Title: PF3D7_0904100 – AP-4 complex subunit epsilon, putative in Plasmodium falciparum [Q8I3A8]

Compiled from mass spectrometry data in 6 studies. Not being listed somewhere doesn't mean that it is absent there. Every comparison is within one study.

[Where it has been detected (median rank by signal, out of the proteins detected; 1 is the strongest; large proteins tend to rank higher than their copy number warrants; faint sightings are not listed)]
  asexual blood stage (Plasmodium falciparum with Homo sapiens)  no. 1500 of 5900 (1 study)
  gametocytes  no. 1400 of 4300 (1 study)
  cultured cells  no. 1600 of 3800 (2 studies, 1600 to 1700)
  cultured cells (Plasmodium falciparum with Homo sapiens)  no. 1300 of 2500 (1 study)
  stage V gametocytes  no. 1600 of 2300 (1 study)

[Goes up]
  GD1 knockout vs wild type, day 5 [Plasmodium falciparum gametocytes in cultured human red blood cells]: 1.6× (n=5)

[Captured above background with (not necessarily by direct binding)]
  rapalog vs no rapalog (N-terminal miniTurbo) [streptavidin pull-downs from asynchronous blood-stage Plasmodium falciparum parasites with endogenously tagged AP1 mu subunit and N-terminally fused miniTurbo]: 2.3× (n=2)
  rapalog vs no rapalog (C-terminal miniTurbo) [streptavidin pull-downs from asynchronous blood-stage Plasmodium falciparum parasites with endogenously tagged AP4 mu subunit and C-terminally fused miniTurbo]: 19× (n=2)
  rapalog vs no rapalog (N-terminal miniTurbo) [streptavidin pull-downs from asynchronous blood-stage Plasmodium falciparum parasites with endogenously tagged AP4 mu subunit and N-terminally fused miniTurbo]: 30× (n=2)